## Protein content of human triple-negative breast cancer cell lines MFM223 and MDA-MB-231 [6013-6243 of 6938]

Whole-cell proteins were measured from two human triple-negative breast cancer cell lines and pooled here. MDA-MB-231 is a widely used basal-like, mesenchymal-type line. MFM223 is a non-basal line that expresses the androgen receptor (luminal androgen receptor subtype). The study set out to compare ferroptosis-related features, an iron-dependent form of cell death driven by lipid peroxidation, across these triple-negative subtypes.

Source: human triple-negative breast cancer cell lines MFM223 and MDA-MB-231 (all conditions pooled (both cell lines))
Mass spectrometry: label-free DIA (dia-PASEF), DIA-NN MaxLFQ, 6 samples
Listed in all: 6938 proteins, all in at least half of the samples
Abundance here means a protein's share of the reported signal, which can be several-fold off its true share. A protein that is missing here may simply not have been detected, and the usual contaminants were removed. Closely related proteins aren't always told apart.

| rank | symbol | protein name | share (ppm) | seen in |
| --- | --- | --- | --- | --- |
| 6013 | ARHGEF40 | Rho guanine nucleotide exchange factor 40 | 6.1 | 6/6 |
| 6014 | FBXO9 | F-box only protein 9 | 6.1 | 6/6 |
| 6015 | PLA2G15 | Lysosomal phospholipase A and acyltransferase | 6.1 | 6/6 |
| 6016 | YJU2B | Probable splicing factor YJU2B | 6.1 | 6/6 |
| 6017 | RGS3 | Regulator of G-protein signaling 3 | 6.1 | 6/6 |
| 6018 | GTPBP2 | GTP-binding protein 2 | 6.1 | 3/6 |
| 6019 | DLC1 | Rho GTPase-activating protein 7 | 6.1 | 4/6 |
| 6020 | KIAA0586 | Protein TALPID3 | 6.1 | 6/6 |
| 6021 | ESCO2 | N-acetyltransferase ESCO2 | 6.1 | 6/6 |
| 6022 | DAB2 | Disabled homolog 2 | 6.1 | 3/6 |
| 6023 | ARF1 | ADP-ribosylation factor 1 | 6 | 6/6 |
| 6024 | TP53BP2 | Apoptosis-stimulating of p53 protein 2 | 6 | 6/6 |
| 6025 | TYW3 | tRNA wybutosine-synthesizing protein 3 homolog | 6 | 6/6 |
| 6026 | ZNF106 | Zinc finger protein 106 | 6 | 6/6 |
| 6027 | SCAP | Sterol regulatory element-binding protein cleavage-activating protein | 6 | 6/6 |
| 6028 | STAU2 | Double-stranded RNA-binding protein Staufen homolog 2 | 6 | 6/6 |
| 6029 | MAP3K6 | Mitogen-activated protein kinase kinase kinase 6 | 6 | 6/6 |
| 6030 | MSANTD2 | Myb/SANT-like DNA-binding domain-containing protein 2 | 6 | 6/6 |
| 6031 | USP32 | Ubiquitin carboxyl-terminal hydrolase 32 | 6 | 6/6 |
| 6032 | PNMA1 | Paraneoplastic antigen Ma1 | 6 | 5/6 |
| 6033 | ZBTB4 | Zinc finger and BTB domain-containing protein 4 | 6 | 6/6 |
| 6034 | TSPYL1 | Testis-specific Y-encoded-like protein 1 | 6 | 5/6 |
| 6035 | TMEM185B | Transmembrane protein 185B | 6 | 5/6 |
| 6036 | FNDC3A | Fibronectin type-III domain-containing protein 3A | 6 | 6/6 |
| 6037 | ZNF830 | Zinc finger protein 830 | 6 | 6/6 |
| 6038 | UBXN2B | UBX domain-containing protein 2B | 6 | 3/6 |
| 6039 | RILP | Rab-interacting lysosomal protein | 5.9 | 6/6 |
| 6040 | NRP2 | Neuropilin-2 | 5.9 | 3/6 |
| 6041 | GEN1 | Flap endonuclease GEN homolog 1 | 5.9 | 6/6 |
| 6042 | PIGA | Phosphatidylinositol N-acetylglucosaminyltransferase subunit A | 5.9 | 6/6 |
| 6043 | ANKRD26 | Ankyrin repeat domain-containing protein 26 | 5.9 | 6/6 |
| 6044 | BRIP1 | Fanconi anemia group J protein | 5.9 | 5/6 |
| 6045 | TECPR2 | Tectonin beta-propeller repeat-containing protein 2 | 5.9 | 5/6 |
| 6046 | UBN2 | Ubinuclein-2 | 5.9 | 6/6 |
| 6047 | TMCC3 | Transmembrane and coiled-coil domain protein 3 | 5.9 | 5/6 |
| 6048 | PEX13 | Peroxisomal membrane protein PEX13 | 5.9 | 6/6 |
| 6049 | DYNC2H1 | Cytoplasmic dynein 2 heavy chain 1 | 5.9 | 6/6 |
| 6050 | LPIN2 | Phosphatidate phosphatase LPIN2 | 5.9 | 4/6 |
| 6051 | RPE | Ribulose-phosphate 3-epimerase | 5.9 | 4/6 |
| 6052 | WRN | Bifunctional 3'-5' exonuclease/ATP-dependent helicase WRN | 5.8 | 6/6 |
| 6053 | PNMT | Phenylethanolamine N-methyltransferase | 5.8 | 3/6 |
| 6054 | ASB1 | Ankyrin repeat and SOCS box protein 1 | 5.8 | 6/6 |
| 6055 | PLEK2 | Pleckstrin-2 | 5.8 | 6/6 |
| 6056 | PARP9 | Protein mono-ADP-ribosyltransferase PARP9 | 5.8 | 6/6 |
| 6057 | JADE3 | Protein Jade-3 | 5.8 | 5/6 |
| 6058 | CYLD | Ubiquitin carboxyl-terminal hydrolase CYLD | 5.8 | 6/6 |
| 6059 | RCN3 | Reticulocalbin-3 | 5.8 | 3/6 |
| 6060 | SENP5 | Sentrin-specific protease 5 | 5.8 | 6/6 |
| 6061 | PCDHGB2/PCDHGB1 | Protocadherin gamma-B2 | 5.8 | 3/6 |
| 6062 | TRAPPC10 | Trafficking protein particle complex subunit 10 | 5.8 | 6/6 |
| 6063 | ABAT | 4-aminobutyrate aminotransferase, mitochondrial | 5.8 | 3/6 |
| 6064 | RAD54B | DNA repair and recombination protein RAD54B | 5.8 | 6/6 |
| 6065 | FBXL17 | F-box/LRR-repeat protein 17 | 5.8 | 6/6 |
| 6066 | SLC2A3 | Solute carrier family 2, facilitated glucose transporter member 3 | 5.8 | 3/6 |
| 6067 | RB1CC1 | RB1-inducible coiled-coil protein 1 | 5.8 | 6/6 |
| 6068 | POFUT2 | GDP-fucose protein O-fucosyltransferase 2 | 5.8 | 6/6 |
| 6069 | PRICKLE3 | Prickle planar cell polarity protein 3 | 5.8 | 5/6 |
| 6070 | MAMLD1 | Mastermind-like domain-containing protein 1 | 5.8 | 3/6 |
| 6071 | ADGRG6 | Adhesion G-protein coupled receptor G6 | 5.8 | 6/6 |
| 6072 | ARL6 | ADP-ribosylation factor-like protein 6 | 5.8 | 6/6 |
| 6073 | ZNF512B | Zinc finger protein 512B | 5.8 | 6/6 |
| 6074 | CASC3 | Protein CASC3 | 5.8 | 6/6 |
| 6075 | RMI1 | RecQ-mediated genome instability protein 1 | 5.8 | 6/6 |
| 6076 | ABCC10 | ATP-binding cassette sub-family C member 10 | 5.8 | 3/6 |
| 6077 | MANEA | Glycoprotein endo-alpha-1,2-mannosidase | 5.8 | 6/6 |
| 6078 | ATAD2B | ATPase family AAA domain-containing protein 2B | 5.7 | 4/6 |
| 6079 | COQ8B | Atypical kinase COQ8B, mitochondrial | 5.7 | 6/6 |
| 6080 | ALKBH8 | tRNA (carboxymethyluridine(34)-5-O)-methyltransferase ALKBH8 | 5.7 | 6/6 |
| 6081 | MICU1 | Calcium uptake protein 1, mitochondrial | 5.7 | 6/6 |
| 6082 | PACC1 | Proton-activated chloride channel | 5.7 | 6/6 |
| 6083 | ZDHHC7 | Palmitoyltransferase ZDHHC7 | 5.7 | 4/6 |
| 6084 | HCFC2 | Host cell factor 2 | 5.7 | 6/6 |
| 6085 | TRNAU1AP | tRNA selenocysteine 1-associated protein 1 | 5.7 | 6/6 |
| 6086 | ARHGEF26 | Rho guanine nucleotide exchange factor 26 | 5.7 | 6/6 |
| 6087 | TXNL4B | Thioredoxin-like protein 4B | 5.7 | 6/6 |
| 6088 | ITFG2 | KICSTOR complex protein ITFG2 | 5.7 | 6/6 |
| 6089 | WDR35 | WD repeat-containing protein 35 | 5.7 | 6/6 |
| 6090 | SGSH | N-sulphoglucosamine sulphohydrolase | 5.7 | 6/6 |
| 6091 | PPP2R3B | Serine/threonine-protein phosphatase 2A regulatory subunit B'' subunit beta | 5.7 | 6/6 |
| 6092 | SPICE1 | Spindle and centriole-associated protein 1 | 5.7 | 6/6 |
| 6093 | WDCP | WD repeat and coiled-coil-containing protein | 5.7 | 5/6 |
| 6094 | BPIFB2 | BPI fold-containing family B member 2 | 5.7 | 3/6 |
| 6095 | ATAT1 | Alpha-tubulin N-acetyltransferase 1 | 5.7 | 3/6 |
| 6096 | LIFR | Leukemia inhibitory factor receptor | 5.7 | 3/6 |
| 6097 | PTPRK | Receptor-type tyrosine-protein phosphatase kappa | 5.7 | 6/6 |
| 6098 | SSH1 | Protein phosphatase Slingshot homolog 1 | 5.6 | 3/6 |
| 6099 | EXOC6 | Exocyst complex component 6 | 5.6 | 6/6 |
| 6100 | DCAF10 | DDB1- and CUL4-associated factor 10 | 5.6 | 6/6 |
| 6101 | ZBTB43 | Zinc finger and BTB domain-containing protein 43 | 5.6 | 6/6 |
| 6102 | SH2B1 | SH2B adapter protein 1 | 5.6 | 6/6 |
| 6103 | MPHOSPH9 | M-phase phosphoprotein 9 | 5.6 | 6/6 |
| 6104 | GGT7 | Glutathione hydrolase 7 | 5.6 | 3/6 |
| 6105 | IRS2 | Insulin receptor substrate 2 | 5.6 | 4/6 |
| 6106 | ITGB3 | Integrin beta-3 | 5.6 | 3/6 |
| 6107 | PRKD3 | Serine/threonine-protein kinase D3 | 5.6 | 6/6 |
| 6108 | ATL1 | Atlastin-1 | 5.6 | 6/6 |
| 6109 | TBCK | TBC domain-containing protein kinase-like protein | 5.6 | 6/6 |
| 6110 | PTPMT1 | Phosphatidylglycerophosphatase and protein-tyrosine phosphatase 1 | 5.6 | 5/6 |
| 6111 | PATZ1 | POZ-, AT hook-, and zinc finger-containing protein 1 | 5.6 | 4/6 |
| 6112 | PTPN6 | Tyrosine-protein phosphatase non-receptor type 6 | 5.6 | 6/6 |
| 6113 | RPS6KC1 | Ribosomal protein S6 kinase delta-1 | 5.6 | 6/6 |
| 6114 | NATD1 | Protein NATD1 | 5.6 | 6/6 |
| 6115 | KMT2C | Histone-lysine N-methyltransferase 2C | 5.6 | 6/6 |
| 6116 | CNNM4 | Metal transporter CNNM4 | 5.6 | 6/6 |
| 6117 | SNX13 | Sorting nexin-13 | 5.6 | 6/6 |
| 6118 | NEURL4 | Neuralized-like protein 4 | 5.6 | 6/6 |
| 6119 | SDR16C5 | Epidermal retinol dehydrogenase 2 | 5.6 | 4/6 |
| 6120 | CNTNAP1 | Contactin-associated protein 1 | 5.5 | 3/6 |
| 6121 | SPIN4 | Spindlin-4 | 5.5 | 5/6 |
| 6122 | COLGALT2 | Procollagen galactosyltransferase 2 | 5.5 | 3/6 |
| 6123 | MYLK | Myosin light chain kinase, smooth muscle | 5.5 | 3/6 |
| 6124 | DAXX | Death domain-associated protein 6 | 5.5 | 4/6 |
| 6125 | MGST3 | Glutathione S-transferase 3, mitochondrial | 5.5 | 6/6 |
| 6126 | SAMD9L | Sterile alpha motif domain-containing protein 9-like | 5.5 | 3/6 |
| 6127 | C3orf38 | Uncharacterized protein C3orf38 | 5.5 | 6/6 |
| 6128 | IRS1 | Insulin receptor substrate 1 | 5.5 | 4/6 |
| 6129 | PRAME | Melanoma antigen preferentially expressed in tumors | 5.5 | 3/6 |
| 6130 | BRF1 | Transcription factor IIIB 90 kDa subunit | 5.5 | 6/6 |
| 6131 | PUS3 | tRNA pseudouridine(38/39) synthase | 5.5 | 6/6 |
| 6132 | Mgu | Uroporphyrinogen-III synthase | 5.5 | 6/6 |
| 6133 | C19orf12 | Protein C19orf12 | 5.5 | 6/6 |
| 6134 | MAGI3 | Membrane-associated guanylate kinase, WW and PDZ domain-containing protein 3 | 5.5 | 6/6 |
| 6135 | NF2 | Merlin | 5.5 | 4/6 |
| 6136 | ZMAT2 | Zinc finger matrin-type protein 2 | 5.5 | 6/6 |
| 6137 | MTMR1 | Phosphatidylinositol-3-phosphate phosphatase MTMR1 | 5.5 | 6/6 |
| 6138 | KLHL4 | Kelch-like protein 4 | 5.5 | 3/6 |
| 6139 | CASP4 | Caspase-4 | 5.5 | 3/6 |
| 6140 | PPIL3 | Peptidyl-prolyl cis-trans isomerase-like 3 | 5.5 | 6/6 |
| 6141 | ZKSCAN1 | Zinc finger protein with KRAB and SCAN domains 1 | 5.5 | 6/6 |
| 6142 | ENOSF1 | Mitochondrial enolase superfamily member 1 | 5.4 | 3/6 |
| 6143 | DIS3L | DIS3-like exonuclease 1 | 5.4 | 6/6 |
| 6144 | B3GNT2 | N-acetyllactosaminide beta-1,3-N-acetylglucosaminyltransferase 2 | 5.4 | 6/6 |
| 6145 | RNASEL | 2-5A-dependent ribonuclease | 5.4 | 6/6 |
| 6146 | C18orf21 | UPF0711 protein C18orf21 | 5.4 | 6/6 |
| 6147 | CASP10 | Caspase-10 | 5.4 | 3/6 |
| 6148 | SIK2 | Serine/threonine-protein kinase SIK2 | 5.4 | 6/6 |
| 6149 | ZNF451 | E3 SUMO-protein ligase ZNF451 | 5.4 | 6/6 |
| 6150 | IGFBP2 | Insulin-like growth factor-binding protein 2 | 5.4 | 3/6 |
| 6151 | USP40 | Ubiquitin carboxyl-terminal hydrolase 40 | 5.4 | 6/6 |
| 6152 | BTN3A3 | Butyrophilin subfamily 3 member A3 | 5.4 | 3/6 |
| 6153 | CCDC120 | Coiled-coil domain-containing protein 120 | 5.4 | 6/6 |
| 6154 | R3HCC1 | R3H and coiled-coil domain-containing protein 1 | 5.4 | 6/6 |
| 6155 | SYNE1 | Nesprin-1 | 5.4 | 6/6 |
| 6156 | TNFSF10 | Tumor necrosis factor ligand superfamily member 10 | 5.4 | 3/6 |
| 6157 | TRIM2 | Tripartite motif-containing protein 2 | 5.4 | 3/6 |
| 6158 | DGCR6 | Protein DGCR6 | 5.4 | 6/6 |
| 6159 | KAT5 | Histone acetyltransferase KAT5 | 5.4 | 6/6 |
| 6160 | ATP7A | Copper-transporting ATPase 1 | 5.3 | 6/6 |
| 6161 | ALDH1A3 | Retinaldehyde dehydrogenase 3 | 5.3 | 3/6 |
| 6162 | STK25 | Serine/threonine-protein kinase 25 | 5.3 | 6/6 |
| 6163 | SORBS2 | Sorbin and SH3 domain-containing protein 2 | 5.3 | 3/6 |
| 6164 | CLK4 | Dual specificity protein kinase CLK4 | 5.3 | 6/6 |
| 6165 | MGA | MAX gene-associated protein | 5.3 | 6/6 |
| 6166 | GALNS | N-acetylgalactosamine-6-sulfatase | 5.3 | 6/6 |
| 6167 | LPAR1 | Lysophosphatidic acid receptor 1 | 5.3 | 6/6 |
| 6168 | DCAF15 | DDB1- and CUL4-associated factor 15 | 5.3 | 6/6 |
| 6169 | HS6ST2 | Heparan-sulfate 6-O-sulfotransferase 2 | 5.3 | 3/6 |
| 6170 | ELF3 | ETS-related transcription factor Elf-3 | 5.3 | 3/6 |
| 6171 | CABIN1 | Calcineurin-binding protein cabin-1 | 5.3 | 6/6 |
| 6172 | RHPN2P1 | Putative rhophilin-2-like protein RHPN2P1 | 5.3 | 6/6 |
| 6173 | TDRD1 | Tudor domain-containing protein 1 | 5.3 | 3/6 |
| 6174 | CDK10 | Cyclin-dependent kinase 10 | 5.2 | 4/6 |
| 6175 | EPC1 | Enhancer of polycomb homolog 1 | 5.2 | 6/6 |
| 6176 | TAF6L | TAF6-like RNA polymerase II p300/CBP-associated factor-associated factor 65 kDa subunit 6L | 5.2 | 6/6 |
| 6177 | AMPD3 | AMP deaminase 3 | 5.2 | 3/6 |
| 6178 | BRMS1L | Breast cancer metastasis-suppressor 1-like protein | 5.2 | 6/6 |
| 6179 | IBA57 | Iron-sulfur cluster assembly factor IBA57, mitochondrial | 5.2 | 6/6 |
| 6180 | TCEA2 | Transcription elongation factor A protein 2 | 5.2 | 6/6 |
| 6181 | KDM5A | Lysine-specific demethylase 5A | 5.2 | 6/6 |
| 6182 | MBLAC1 | Metallo-beta-lactamase domain-containing protein 1 | 5.2 | 6/6 |
| 6183 | TRAF7 | E3 ubiquitin-protein ligase TRAF7 | 5.2 | 6/6 |
| 6184 | AP1AR | AP-1 complex-associated regulatory protein | 5.2 | 6/6 |
| 6185 | LRP11 | Low-density lipoprotein receptor-related protein 11 | 5.2 | 4/6 |
| 6186 | CD109 | CD109 antigen | 5.2 | 3/6 |
| 6187 | ENTR1 | Endosome-associated-trafficking regulator 1 | 5.2 | 6/6 |
| 6188 | LRRC8D | Volume-regulated anion channel subunit LRRC8D | 5.2 | 5/6 |
| 6189 | RGPD8 | RANBP2-like and GRIP domain-containing protein 8 | 5.2 | 5/6 |
| 6190 | SLC5A3 | Sodium/myo-inositol cotransporter | 5.2 | 3/6 |
| 6191 | C4A/C4B | Complement C4-A | 5.1 | 3/6 |
| 6192 | CEP135 | Centrosomal protein of 135 kDa | 5.1 | 6/6 |
| 6193 | NFKBIL1 | NF-kappa-B inhibitor-like protein 1 | 5.1 | 6/6 |
| 6194 | SEPSECS | O-phosphoseryl-tRNA(Sec) selenium transferase | 5.1 | 6/6 |
| 6195 | ZNF146 | Zinc finger protein OZF | 5.1 | 6/6 |
| 6196 | TRMT10A | tRNA methyltransferase 10 homolog A | 5.1 | 6/6 |
| 6197 | MAP3K3 | Mitogen-activated protein kinase kinase kinase 3 | 5.1 | 3/6 |
| 6198 | ANKRD30A | Ankyrin repeat domain-containing protein 30A | 5.1 | 3/6 |
| 6199 | EDEM1 | ER degradation-enhancing alpha-mannosidase-like protein 1 | 5.1 | 6/6 |
| 6200 | SOX9 | Transcription factor SOX-9 | 5.1 | 6/6 |
| 6201 | METTL6 | tRNA N(3)-cytidine methyltransferase METTL6 | 5.1 | 6/6 |
| 6202 | PPP1R37 | Protein phosphatase 1 regulatory subunit 37 | 5.1 | 6/6 |
| 6203 | SP140L | Nuclear body protein SP140-like protein | 5.1 | 4/6 |
| 6204 | EPB41L5 | Band 4.1-like protein 5 | 5.1 | 6/6 |
| 6205 | RCHY1 | RING finger and CHY zinc finger domain-containing protein 1 | 5.1 | 6/6 |
| 6206 | INO80 | Chromatin-remodeling ATPase INO80 | 5.1 | 6/6 |
| 6207 | PDSS2 | All trans-polyprenyl-diphosphate synthase PDSS2 | 5.1 | 6/6 |
| 6208 | CBS | Cystathionine beta-synthase | 5 | 4/6 |
| 6209 | SMPDL3B | Acid sphingomyelinase-like phosphodiesterase 3b | 5 | 3/6 |
| 6210 | C1orf159 | Uncharacterized protein C1orf159 | 5 | 6/6 |
| 6211 | COMMD2 | COMM domain-containing protein 2 | 5 | 6/6 |
| 6212 | ZCCHC3 | Zinc finger CCHC domain-containing protein 3 | 5 | 6/6 |
| 6213 | FBXO11 | F-box only protein 11 | 5 | 6/6 |
| 6214 | TSPAN15 | Tetraspanin-15 | 5 | 6/6 |
| 6215 | FLCN | Folliculin | 5 | 4/6 |
| 6216 | CEP63 | Centrosomal protein of 63 kDa | 5 | 4/6 |
| 6217 | MOSPD3 | Motile sperm domain-containing protein 3 | 5 | 4/6 |
| 6218 | EXTL3 | Exostosin-like 3 | 5 | 6/6 |
| 6219 | PITPNM1 | Membrane-associated phosphatidylinositol transfer protein 1 | 5 | 6/6 |
| 6220 | SINHCAF | SIN3-HDAC complex-associated factor | 5 | 6/6 |
| 6221 | PIGN | GPI ethanolamine phosphate transferase 1 | 4.9 | 6/6 |
| 6222 | KBTBD11 | Kelch repeat and BTB domain-containing protein 11 | 4.9 | 6/6 |
| 6223 | KLHL42 | Kelch-like protein 42 | 4.9 | 6/6 |
| 6224 | RIN2 | Ras and Rab interactor 2 | 4.9 | 6/6 |
| 6225 | CHD7 | Chromodomain-helicase-DNA-binding protein 7 | 4.9 | 6/6 |
| 6226 | DPYD | Dihydropyrimidine dehydrogenase [NADP(+)] | 4.9 | 3/6 |
| 6227 | WWP1 | NEDD4-like E3 ubiquitin-protein ligase WWP1 | 4.9 | 6/6 |
| 6228 | SUMO1 | Small ubiquitin-related modifier 1 | 4.9 | 6/6 |
| 6229 | ODF2 | Outer dense fiber protein 2 | 4.9 | 6/6 |
| 6230 | TCF3 | Transcription factor E2-alpha | 4.9 | 6/6 |
| 6231 | FEM1B | Protein fem-1 homolog B | 4.9 | 6/6 |
| 6232 | ZNF668 | Zinc finger protein 668 | 4.9 | 5/6 |
| 6233 | FAM234B | Protein FAM234B | 4.9 | 6/6 |
| 6234 | CYFIP2 | Cytoplasmic FMR1-interacting protein 2 | 4.9 | 4/6 |
| 6235 | KCTD15 | BTB/POZ domain-containing protein KCTD15 | 4.9 | 3/6 |
| 6236 | KMT5A | N-lysine methyltransferase KMT5A | 4.9 | 6/6 |
| 6237 | CAMK1 | Calcium/calmodulin-dependent protein kinase type 1 | 4.9 | 3/6 |
| 6238 | CEP78 | Centrosomal protein of 78 kDa | 4.9 | 6/6 |
| 6239 | ENTPD5 | Nucleoside diphosphate phosphatase ENTPD5 | 4.9 | 6/6 |
| 6240 | SPTY2D1 | Protein SPT2 homolog | 4.9 | 6/6 |
| 6241 | LRP5 | Low-density lipoprotein receptor-related protein 5 | 4.9 | 6/6 |
| 6242 | AGAP1 | Arf-GAP with GTPase, ANK repeat and PH domain-containing protein 1 | 4.8 | 6/6 |
| 6243 | PLD1 | Phospholipase D1 | 4.8 | 6/6 |